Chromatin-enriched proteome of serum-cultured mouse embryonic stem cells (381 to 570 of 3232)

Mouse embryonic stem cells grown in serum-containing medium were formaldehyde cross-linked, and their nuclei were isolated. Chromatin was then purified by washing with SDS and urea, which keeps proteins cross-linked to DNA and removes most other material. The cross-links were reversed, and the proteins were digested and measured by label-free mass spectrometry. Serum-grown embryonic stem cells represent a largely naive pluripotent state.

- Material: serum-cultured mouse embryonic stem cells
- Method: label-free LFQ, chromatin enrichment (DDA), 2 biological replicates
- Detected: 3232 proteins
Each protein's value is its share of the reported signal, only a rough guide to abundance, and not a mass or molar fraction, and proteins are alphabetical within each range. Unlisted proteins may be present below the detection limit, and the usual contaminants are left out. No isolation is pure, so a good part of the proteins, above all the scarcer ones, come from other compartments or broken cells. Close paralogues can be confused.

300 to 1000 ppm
- Aars1
- Aatf
- Acly
- Actn4
- Aqr
- Arglu1
- Asns
- Atp2a2
- Bod1l
- Bptf
- Brix1
- Bub3
- Bysl
- Cacybp
- Ccar2
- Cct3
- Cct4
- Cct5
- Cct6a
- Cct7
- Cdk12
- Cenpf
- Cfdp1
- Chd8
- Cnbp
- Cpsf1
- Cpsf2
- Cpsf3
- Crnkl1
- Cstf3
- Ctcf
- Ctnnbl1
- Ctr9
- Dazap1
- Dcaf13
- Ddx3x
- Ddx51
- Ddx56
- Dhx37
- Dhx38
- Dnaja2
- Dnajc7
- Dnmt3l
- Dpf2
- Dppa4
- Dync1h1
- Eif2s3x
- Emg1
- Esf1
- Etf1
- Ewsr1
- Fam98b
- Fanci
- Fasn
- Fen1
- Fkbp5
- Frg1
- Fscn1
- G5E8M2
- Gdi2
- Glyr1
- Gnl2
- Gtf2e1
- Gtf2f1
- Hat1
- Hdgfl2
- Hmga1
- Hnrnpdl
- Hnrnpul1
- Hspb1
- Hsph1
- Jade1
- Jmjd1c
- Kat7
- Kdm1a
- Kdm5b
- Kif20a
- Kif22
- Kif4
- Krr1
- Las1l
- Ldha
- Luc7l2
- Macroh2a2
- Mad1l1
- Mak16
- Mdc1
- Mfap1
- Mga
- Mrto4
- Mthfd1
- Ncapd2
- Ncbp1
- Noc3l
- Noc4l
- Nol11
- Nol8
- Nol9
- Nploc4
- Npm3
- Nup188
- Nup35
- Nup54
- Nup85
- Orc1
- Pabpn1
- Pak1ip1
- Pbrm1
- Pebp1
- Phf3
- Plaa
- Polr1a
- Ppan
- Ppid
- Ppm1g
- Ppp1r10
- Ppp2r1a
- Prp4k
- Prpf31
- Prpf38a
- Psme3
- Pwp2
- Rangap1
- Rbm10
- Rbm15
- Rbm8a
- Rcl1
- Rfc1
- Rfc3
- Rnf2
- Rpf2
- Rpl4
- Rpl5
- Rpl6
- Rps3a
- Rps5
- Rrp1
- Rrp9
- Rsf1
- Rsrc2
- Rtcb
- Sae1
- Sart3
- Scaf11
- Sf3a3
- Sltm
- Snrnp40
- Snrpa
- Snrpa1
- Sptan1
- Srsf10
- Srsf11
- Srsf5
- Sub1
- Sugt1
- Sumo1
- Sun1
- Surf6
- Suz12
- Tasor
- Tet2
- Tra2a
- Trim24
- Trrap
- Uba2
- Upp1
- Urb2
- Usp39
- Usp48
- Utf1
- Utp18
- Utp4
- Utp6
- Wapl
- Wdr12
- Wdr33
- Xab2
- Xrcc5
- Ylpm1
- Ywhaq
- Ywhaz
- Zc3h14
- Zmym4
- Znf106
- Znf462

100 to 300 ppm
- Ezh2
- Rad21
- Rnmt
- Rps11
- Rrs1